# fabH3 – Beta-ketoacyl-[acyl-carrier-protein] synthase III 3, Streptomyces coelicolor [O54151]

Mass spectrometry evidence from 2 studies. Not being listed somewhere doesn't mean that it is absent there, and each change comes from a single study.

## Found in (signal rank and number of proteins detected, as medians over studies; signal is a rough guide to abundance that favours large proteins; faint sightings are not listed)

* cultured cells; rank 880 of 1500 (1 study)

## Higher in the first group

* mycelium of Streptomyces coelicolor M145 from batch fermentations | 41 h vs 29 h after inoculation (after vs before phosphate depletion) | quantified only in M145 41 h (n=3)

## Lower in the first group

* Streptomyces coelicolor A3(2) scbA deletion strains grown on solid 79NG medium | atrA overexpression vs empty vector, both in scbA deletion strain, 27 h | 1.6x (n=3)